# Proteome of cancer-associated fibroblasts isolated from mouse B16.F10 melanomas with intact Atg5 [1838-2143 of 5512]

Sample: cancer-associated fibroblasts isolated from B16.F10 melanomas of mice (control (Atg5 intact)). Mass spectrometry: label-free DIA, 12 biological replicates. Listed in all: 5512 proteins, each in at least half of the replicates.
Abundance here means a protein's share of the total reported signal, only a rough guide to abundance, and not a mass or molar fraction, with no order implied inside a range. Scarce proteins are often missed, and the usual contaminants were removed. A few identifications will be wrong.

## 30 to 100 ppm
Abat (4-aminobutyrate aminotransferase, mitochondrial) [P61922]; Abracl (Costars family protein ABRACL) [Q4KML4]; Acot3/Acot4/Acot6/… (Acyl-coenzyme A thioesterase 3) [Q9QYR7]; Acot8 (Acyl-coenzyme A thioesterase 8) [P58137]; Acsl5 (Long-chain-fatty-acid--CoA ligase 5) [Q8JZR0]; Aebp1 (Adipocyte enhancer-binding protein 1) [Q640N1]; Ahnak2 (AHNAK nucleoprotein 2) [A0A7N9VR94]; Ak2 (Adenylate kinase 2, mitochondrial) [Q9WTP6]; Aldh1a2/Aldh1b1/Aldh2/… (Retinal dehydrogenase 2) [Q62148]; Alg9 (Alpha-1,2-mannosyltransferase ALG9) [Q8VDI9]; Ap3m1 (AP-3 complex subunit mu-1) [Q9JKC8]; Apool (MICOS complex subunit Mic27) [Q78IK4]; Arpc3 (Actin-related protein 2/3 complex subunit 3) [Q9JM76]; Arpc5l (Actin-related protein 2/3 complex subunit 5-like protein) [Q9D898]; Atl3 (Atlastin-3) [Q91YH5]; Atp11c (Phospholipid-transporting ATPase 11C) [Q9QZW0]; Atp13a1 (Endoplasmic reticulum transmembrane helix translocase) [Q9EPE9]; Atp6v0d1 (V-type proton ATPase subunit d 1) [P51863].
Atr (Serine/threonine-protein kinase ATR) [Q9JKK8]; Atxn2 (Ataxin-2) [O70305]; Auh (Methylglutaconyl-CoA hydratase, mitochondrial) [Q9JLZ3]; Bcat1 (Branched-chain-amino-acid aminotransferase, cytosolic) [P24288]; Brcc3 (Lys-63-specific deubiquitinase BRCC36) [P46737]; Bud23 (18S rRNA (guanine-N(7))-methyltransferase) [Q9CY21]; Capn1 (Calpain-1 catalytic subunit) [O35350]; Caprin1 (Caprin-1) [Q60865]; Ccar2 (Cell cycle and apoptosis regulator protein 2) [Q8VDP4]; Ccdc93 (Coiled-coil domain-containing protein 93) [Q7TQK5]; Ccs (Copper chaperone for superoxide dismutase) [Q9WU84]; Cct6b (T-complex protein 1 subunit zeta-2) [Q61390]; Cdc5l (Cell division cycle 5-like protein) [Q6A068]; Cdk5 (Cyclin-dependent kinase 5) [P49615]; Celf1 (CUGBP Elav-like family member 1) [P28659]; Cfdp1 (Craniofacial development protein 1) [O88271]; Chmp2a (Charged multivesicular body protein 2a) [Q9DB34]; Chuk (Inhibitor of nuclear factor kappa-B kinase subunit alpha) [Q60680].
Clns1a (Methylosome subunit pICln) [Q61189]; Clpb (Mitochondrial disaggregase) [Q60649]; Clta (Clathrin light chain A) [O08585]; Cmpk1 (UMP-CMP kinase) [Q9DBP5]; Cnot4 (CCR4-NOT transcription complex subunit 4) [Q8BT14]; Cnot7 (CCR4-NOT transcription complex subunit 7) [Q60809]; Cog1 (Conserved oligomeric Golgi complex subunit 1) [Q9Z160]; Copz1 (Coatomer subunit zeta-1) [P61924]; Cox5b (Cytochrome c oxidase subunit 5B, mitochondrial) [P19536]; Cpeb4 (Cytoplasmic polyadenylation element-binding protein 4) [Q7TN98]; Cpne3 (Copine-3) [Q8BT60]; Cpox (Oxygen-dependent coproporphyrinogen-III oxidase, mitochondrial) [P36552]; Crocc (Rootletin) [Q8CJ40]; Crot (Peroxisomal carnitine O-octanoyltransferase) [Q9DC50]; Ctbp2 (C-terminal-binding protein 2) [P56546]; Ctcf (Transcriptional repressor CTCF) [Q61164]; Cth (Cystathionine gamma-lyase) [Q8VCN5]; Ctnna1 (Catenin alpha-1) [P26231].
Ctsa (Lysosomal protective protein) [P16675]; Ctsc (Dipeptidyl peptidase 1) [P97821]; Cybc1 (Cytochrome b-245 chaperone 1) [Q3TYS2]; Dars2 (Aspartate--tRNA ligase, mitochondrial) [Q8BIP0]; Dct (L-dopachrome tautomerase) [P29812]; Ddx47 (Probable ATP-dependent RNA helicase DDX47) [Q9CWX9]; Dera (Deoxyribose-phosphate aldolase) [Q91YP3]; Dhrs1 (Dehydrogenase/reductase SDR family member 1) [Q99L04]; Dhrs7 (Dehydrogenase/reductase SDR family member 7) [Q9CXR1]; Dhrs7b (Dehydrogenase/reductase SDR family member 7B) [Q99J47]; Dhx29 (ATP-dependent RNA helicase DHX29) [Q6PGC1]; Dhx30 (ATP-dependent RNA helicase DHX30) [Q99PU8]; Dhx36 (ATP-dependent DNA/RNA helicase DHX36) [Q8VHK9]; Dlg1 (Disks large homolog 1) [Q811D0]; Dnajc10 (DnaJ homolog subfamily C member 10) [Q9DC23]; Dnajc11 (DnaJ homolog subfamily C member 11) [Q5U458]; Dnajc8 (DnaJ homolog subfamily C member 8) [Q6NZB0]; Dnmt1 (DNA (cytosine-5)-methyltransferase 1) [P13864].
Dock1 (Dedicator of cytokinesis protein 1) [Q8BUR4]; Dok1 (Docking protein 1) [P97465]; Dpf2/Dpf3/Dpf1/… (Zinc finger protein ubi-d4) [Q61103]; Dpp9 (Dipeptidyl peptidase 9) [Q8BVG4]; Drg1 (Developmentally-regulated GTP-binding protein 1) [P32233]; Dst (Dystonin) [Q91ZU6]; Dynll1 (Dynein light chain 1, cytoplasmic) [P63168]; Ech1 (Delta(3,5)-Delta(2,4)-dienoyl-CoA isomerase, mitochondrial) [O35459]; Echdc1 (Ethylmalonyl-CoA decarboxylase) [Q9D9V3]; Ehd4 (EH domain-containing protein 4) [Q9EQP2]; Ehhadh (Peroxisomal bifunctional enzyme) [Q9DBM2]; Eif2b1 (Translation initiation factor eIF2B subunit alpha) [Q99LC8]; Elp1 (Elongator complex protein 1) [Q7TT37]; Emc2 (ER membrane protein complex subunit 2) [Q9CRD2]; ENSEMBL:ENSBTAP00000037665; Erp44 (Endoplasmic reticulum resident protein 44) [Q9D1Q6]; Exosc1 (Exosome complex component CSL4) [Q9DAA6]; Exosc7 (Exosome complex exonuclease RRP42) [Q9D0M0].
Exosc8 (Exosome complex component RRP43) [Q9D753]; Fabp7 (Fatty acid-binding protein, brain) [P51880]; Fads2 (Acyl-CoA 6-desaturase) [Q9Z0R9]; Faf1 (FAS-associated factor 1) [P54731]; Fam114a2 (Protein FAM114A2) [Q8VE88]; Fam98b (Protein FAM98B) [Q80VD1]; Far1 (Fatty acyl-CoA reductase 1) [Q922J9]; Fbxo22 (F-box only protein 22) [Q78JE5]; Fbxo42 (F-box only protein 42) [Q6PDJ6]; Fen1 (Flap endonuclease 1) [P39749]; Fip1l1 (Pre-mRNA 3'-end-processing factor FIP1) [Q9D824]; Flot1 (Flotillin-1) [O08917]; Fmr1 (Fragile X messenger ribonucleoprotein 1) [P35922]; Fxr2 (RNA-binding protein FXR2) [Q9WVR4]; G3bp2 (Ras GTPase-activating protein-binding protein 2) [P97379]; Gipc1 (PDZ domain-containing protein GIPC1) [Q9Z0G0]; Glb1 (Beta-galactosidase) [P23780]; Gmpr (GMP reductase 1) [Q9DCZ1].
Gpalpp1 (GPALPP motifs-containing protein 1) [Q69ZC8]; Gphn (Gephyrin) [Q8BUV3]; Gpt2 (Alanine aminotransferase 2) [Q8BGT5]; Grb2 (Growth factor receptor-bound protein 2) [Q60631]; Gsk3a (Glycogen synthase kinase-3 alpha) [Q2NL51]; Gstm5 (Glutathione S-transferase Mu 5) [P48774]; Gtf2f1 (General transcription factor IIF subunit 1) [Q3THK3]; H2ac20/Hist2h2aa1 (Histone H2A type 2-C) [Q64523]; H2bc4/H2bc9/H2bc7/… (Histone H2B type 1-C/E/G) [Q6ZWY9]; Hat1 (Histone acetyltransferase type B catalytic subunit) [Q8BY71]; Hdgfl2 (Hepatoma-derived growth factor-related protein 2) [Q3UMU9]; Hdhd2 (Haloacid dehalogenase-like hydrolase domain-containing protein 2) [Q3UGR5]; Hexim1 (Protein HEXIM1) [Q8R409]; Hip1 (Huntingtin-interacting protein 1) [Q8VD75]; Hmbs (Porphobilinogen deaminase) [P22907]; Hmgn3 (High mobility group nucleosome-binding domain-containing protein 3) [Q9DCB1]; Hspa4l (Heat shock 70 kDa protein 4L) [P48722]; Htatip2 (Protein HTATIP2) [Q9Z2G9].
Ifitm3 (Interferon-induced transmembrane protein 3) [Q9CQW9]; Ilk (Scaffold protein ILK) [O55222]; Inppl1 (Phosphatidylinositol 3,4,5-trisphosphate 5-phosphatase 2) [Q6P549]; Ints3 (Integrator complex subunit 3) [Q7TPD0]; Kcnab2/Kcnab1 (Voltage-gated potassium channel subunit beta-2) [P62482]; Kctd5 (BTB/POZ domain-containing protein KCTD5) [Q8VC57]; Krr1 (KRR1 small subunit processome component homolog) [Q8BGA5]; Ktn1 (Kinectin) [Q61595]; Lamtor1 (Ragulator complex protein LAMTOR1) [Q9CQ22]; Lmf2 (Lipase maturation factor 2) [Q8C3X8]; Lsm7 (U6 snRNA-associated Sm-like protein LSm7) [Q9CQQ8]; Luzp1 (Leucine zipper protein 1) [Q8R4U7]; Man2a1 (Alpha-mannosidase 2) [P27046]; Man2b1 (Lysosomal alpha-mannosidase) [O09159]; Map2k2 (Dual specificity mitogen-activated protein kinase kinase 2) [Q63932]; Map2k4 (Dual specificity mitogen-activated protein kinase kinase 4) [P47809]; Map3k20 (Mitogen-activated protein kinase kinase kinase 20) [Q9ESL4]; Mavs (Mitochondrial antiviral-signaling protein) [Q8VCF0].
Mccc1 (Methylcrotonoyl-CoA carboxylase subunit alpha, mitochondrial) [Q99MR8]; Men1 (Menin) [O88559]; Mettl13 (eEF1A lysine and N-terminal methyltransferase) [Q91YR5]; Mfap1b/Mfap1a (Microfibrillar-associated protein 1B) [C0HKD9]; Mia3 (Transport and Golgi organization protein 1 homolog) [Q8BI84]; Mkln1 (Muskelin) [O89050]; Mnat1 (CDK-activating kinase assembly factor MAT1) [P51949]; Mob4 (MOB-like protein phocein) [Q6PEB6]; Mpi (Mannose-6-phosphate isomerase) [Q924M7]; Mrpl14 (Large ribosomal subunit protein uL14m) [Q9D1I6]; Mrpl28 (Large ribosomal subunit protein bL28m) [Q9D1B9]; Mrps27 (Small ribosomal subunit protein mS27) [Q8BK72]; Mrps7 (Small ribosomal subunit protein uS7m) [Q80X85]; Mrrf (Ribosome-recycling factor, mitochondrial) [Q9D6S7]; Mvd (Diphosphomevalonate decarboxylase) [Q99JF5]; Myh7b (Myosin-7B) [A2AQP0]; Nap1l4 (Nucleosome assembly protein 1-like 4) [Q78ZA7]; Nck1 (SH2/SH3 adapter protein Nck1) [Q99M51].
Ndufaf1 (Complex I intermediate-associated protein 30, mitochondrial) [Q9CWX2]; Ndufb11 (NADH dehydrogenase [ubiquinone] 1 beta subcomplex subunit 11, mitochondrial) [O09111]; Ndufb5 (NADH dehydrogenase [ubiquinone] 1 beta subcomplex subunit 5, mitochondrial) [Q9CQH3]; Ndufs1 (NADH-ubiquinone oxidoreductase 75 kDa subunit, mitochondrial) [Q91VD9]; Ndufs7 (NADH dehydrogenase [ubiquinone] iron-sulfur protein 7, mitochondrial) [Q9DC70]; Nectin2 (Nectin-2) [P32507]; Nek7 (Serine/threonine-protein kinase Nek7) [Q9ES74]; Nek9 (Serine/threonine-protein kinase Nek9) [Q8K1R7]; Nherf1 (Na(+)/H(+) exchange regulatory cofactor NHE-RF1) [P70441]; Niban1 (Protein Niban 1) [Q3UW53]; Nipsnap3b (Protein NipSnap homolog 3B) [Q9CQE1]; Nit1 (Deaminated glutathione amidase) [Q8VDK1]; Nop10 (H/ACA ribonucleoprotein complex subunit 3) [Q9CQS2]; Npepl1 (Probable aminopeptidase NPEPL1) [Q6NSR8]; Nubp1 (Cytosolic Fe-S cluster assembly factor NUBP1) [Q9R060]; Nubp2 (Cytosolic Fe-S cluster assembly factor NUBP2) [Q9R061]; Numa1 (Nuclear mitotic apparatus protein 1) [E9Q7G0]; Nup133 (Nuclear pore complex protein Nup133) [Q8R0G9].
Nup88 (Nuclear pore complex protein Nup88) [Q8CEC0]; Oxsr1 (Serine/threonine-protein kinase OSR1) [Q6P9R2]; P2rx4 (P2X purinoceptor 4) [Q9JJX6]; P3h3 (Prolyl 3-hydroxylase 3) [Q8CG70]; Pan3 (PAN2-PAN3 deadenylation complex subunit Pan3) [Q640Q5]; Paox (Peroxisomal N(1)-acetyl-spermine/spermidine oxidase) [Q8C0L6]; Pcca (Propionyl-CoA carboxylase alpha chain, mitochondrial) [Q91ZA3]; Pdk3 ([Pyruvate dehydrogenase (acetyl-transferring)] kinase isozyme 3, mitochondrial) [Q922H2]; Pepd (Xaa-Pro dipeptidase) [Q11136]; Pes1 (Pescadillo homolog) [Q9EQ61]; Pggt1b (Geranylgeranyl transferase type-1 subunit beta) [Q8BUY9]; Phf14 (PHD finger protein 14) [Q9D4H9]; Pigs (GPI-anchor transamidase component PIGS) [Q6PD26]; Plcb3 (1-phosphatidylinositol 4,5-bisphosphate phosphodiesterase beta-3) [P51432]; Plekha5 (Pleckstrin homology domain-containing, family A member 5) [E9Q6H8]; Plpbp (Pyridoxal phosphate homeostasis protein) [Q9Z2Y8]; Plrg1 (Pleiotropic regulator 1) [Q922V4]; Pnkp (Bifunctional polynucleotide phosphatase/kinase) [Q9JLV6].
Pnpt1 (Polyribonucleotide nucleotidyltransferase 1, mitochondrial) [Q8K1R3]; Poldip3 (Polymerase delta-interacting protein 3) [Q8BG81]; Ppat (Amidophosphoribosyltransferase) [Q8CIH9]; Ppfibp1 (Liprin-beta-1) [Q8C8U0]; Ppm1f (Protein phosphatase 1F) [Q8CGA0]; Ppp2cb (Serine/threonine-protein phosphatase 2A catalytic subunit beta isoform) [P62715]; Ppt2 (Lysosomal thioesterase PPT2) [O35448]; Prkaa1 (5'-AMP-activated protein kinase catalytic subunit alpha-1) [Q5EG47]; Prkg1 (cGMP-dependent protein kinase 1) [P0C605]; Prkra (Interferon-inducible double-stranded RNA-dependent protein kinase activator A) [Q9WTX2]; Prmt7 (Protein arginine N-methyltransferase 7) [Q922X9]; Prp4k (Serine/threonine-protein kinase PRP4 homolog) [Q61136]; Prpf3 (U4/U6 small nuclear ribonucleoprotein Prp3) [Q922U1]; Prpf31 (U4/U6 small nuclear ribonucleoprotein Prp31) [Q8CCF0]; Prrc2a (Protein PRRC2A) [Q7TSC1]; Psmd8 (26S proteasome non-ATPase regulatory subunit 8) [Q9CX56]; Pter (N-acetyltaurine hydrolase) [Q60866]; Ptpn9 (Tyrosine-protein phosphatase non-receptor type 9) [O35239].
Pttg1ip (Pituitary tumor-transforming gene 1 protein-interacting protein) [Q8R143]; Pus7 (Pseudouridylate synthase 7 homolog) [Q91VU7]; Pwp2 (Periodic tryptophan protein 2 homolog) [Q8BU03]; Q9CYI0 (Protein Njmu-R1); Rab32 (Ras-related protein Rab-32) [Q9CZE3]; Rab3gap1 (Rab3 GTPase-activating protein catalytic subunit) [Q80UJ7]; Rab5a (Ras-related protein Rab-5A) [Q9CQD1]; Rabgap1 (Rab GTPase-activating protein 1) [A2AWA9]; Rabl6 (Rab-like protein 6) [Q5U3K5]; Rasal3 (RAS protein activator like-3) [Q8C2K5]; Raver1 (Ribonucleoprotein PTB-binding 1) [Q9CW46]; Rbm22 (Pre-mRNA-splicing factor RBM22) [Q8BHS3]; Rcn2 (Reticulocalbin-2) [Q8BP92]; Rdh13 (Retinol dehydrogenase 13) [Q8CEE7]; REFSEQ:XP_585019; Retsat (All-trans-retinol 13,14-reductase) [Q64FW2]; Rfc3 (Replication factor C subunit 3) [Q8R323]; Rfc4 (Replication factor C subunit 4) [Q99J62].
RO60 (RNA-binding protein Ro60) [O08848]; Rpa1 (Replication protein A 70 kDa DNA-binding subunit) [Q8VEE4]; Rpap3 (RNA polymerase II-associated protein 3) [Q9D706]; Rpp30 (Ribonuclease P protein subunit p30) [O88796]; Rrp15 (RRP15-like protein) [Q9CYX7]; Sap30bp (SAP30-binding protein) [Q02614]; Sart1 (U4/U6.U5 tri-snRNP-associated protein 1) [Q9Z315]; Sccpdh (Saccharopine dehydrogenase-like oxidoreductase) [Q8R127]; Scpep1 (Retinoid-inducible serine carboxypeptidase) [Q920A5]; Scyl1 (N-terminal kinase-like protein) [Q9EQC5]; Sec24a (Protein transport protein Sec24A) [Q3U2P1]; Sec61a2/Sec61a1 (Protein transport protein Sec61 subunit alpha isoform 2) [Q9JLR1]; Selenof (Selenoprotein F) [Q9ERR7]; Sema4c (Semaphorin-4C) [Q64151]; Sf3a3 (Splicing factor 3A subunit 3) [Q9D554]; Sh3kbp1 (SH3 domain-containing kinase-binding protein 1) [Q8R550]; Shc1 (SHC-transforming protein 1) [P98083]; Slc16a1 (Monocarboxylate transporter 1) [P53986].
Slc1a4 (Neutral amino acid transporter A) [O35874]; Slc25a24 (Mitochondrial adenyl nucleotide antiporter SLC25A24) [Q8BMD8]; Smarcc1 (SWI/SNF complex subunit SMARCC1) [P97496]; Son (Protein SON) [Q9QX47]; Sorbs1 (Sorbin and SH3 domain-containing protein 1) [Q62417]; Sort1 (Sortilin) [Q6PHU5]; Spryd4 (SPRY domain-containing protein 4) [Q91WK1]; Sptlc2 (Serine palmitoyltransferase 2) [P97363]; Srbd1 (S1 RNA-binding domain-containing protein 1) [Q497V5]; Srek1 (Splicing regulatory glutamine/lysine-rich protein 1) [Q8BZX4]; Srp9 (Signal recognition particle 9 kDa protein) [P49962]; Ssrp1 (FACT complex subunit SSRP1) [Q08943]; Stat1 (Signal transducer and activator of transcription 1) [P42225]; Strbp (Spermatid perinuclear RNA-binding protein) [Q91WM1]; Strn3 (Striatin-3) [Q9ERG2]; Swap70 (Switch-associated protein 70) [Q6A028]; Synj1 (Synaptojanin-1) [Q8CHC4]; Tbcc (Tubulin-specific chaperone C) [Q8VCN9].
Tbcd (Tubulin-specific chaperone D) [Q8BYA0]; Tfg (TFG protein) [Q9Z1A1]; Thoc6 (THO complex subunit 6 homolog) [Q5U4D9]; Thop1 (Thimet oligopeptidase) [Q8C1A5]; Tial1 (Nucleolysin TIAR) [P70318]; Timm17b (Mitochondrial import inner membrane translocase subunit Tim17-B) [Q9Z0V7]; Timm44 (Mitochondrial import inner membrane translocase subunit TIM44) [O35857]; Tjp1 (Tight junction protein 1) [P39447]; Tmem109 (Voltage-gated monoatomic cation channel TMEM109) [Q3UBX0]; Tmem115 (Transmembrane protein 115) [Q9WUH1]; Tmem87a (Transmembrane protein 87A) [Q8BXN9]; Top3b (DNA topoisomerase 3-beta-1) [Q9Z321]; Tpm4 (Tropomyosin alpha-4 chain) [Q6IRU2]; TREMBL:Q1RMK2 [Q1RMK2]; Trmt2a (tRNA (uracil-5-)-methyltransferase homolog A) [Q8BNV1]; Tspan31 (Tetraspanin-31) [Q9CQ88]; Tulp3 (Tubby-related protein 3) [O88413]; Twf2 (Twinfilin-2) [Q9Z0P5].
Uba5 (Ubiquitin-like modifier-activating enzyme 5) [Q8VE47]; Ube2a (Ubiquitin-conjugating enzyme E2 A) [Q9Z255]; Ube2v1 (Ubiquitin-conjugating enzyme E2 variant 1) [Q9CZY3]; Ubr3 (E3 ubiquitin-protein ligase UBR3) [Q5U430]; Unc119b (Protein unc-119 homolog B) [Q8C4B4]; Uqcrb (Cytochrome b-c1 complex subunit 7) [Q9D855]; Usp36 (Ubiquitin carboxyl-terminal hydrolase 36) [B1AQJ2]; Vps25 (Vacuolar protein-sorting-associated protein 25) [Q9CQ80]; Vps45 (Vacuolar protein sorting-associated protein 45) [P97390]; Vps51 (Vacuolar protein sorting-associated protein 51 homolog) [Q3UVL4]; Washc4 (WASH complex subunit 4) [Q3UMB9]; Wdr43 (WD repeat-containing protein 43) [Q6ZQL4]; Wdr5 (WD repeat-containing protein 5) [P61965]; Xab2 (Pre-mRNA-splicing factor SYF1) [Q9DCD2]; Ylpm1 (YLP motif-containing protein 1) [Q9R0I7]; Zfr (Zinc finger RNA-binding protein) [O88532]; Znf143 (Zinc finger protein 143) [O70230]; Znf638 (Zinc finger protein 638) [Q61464].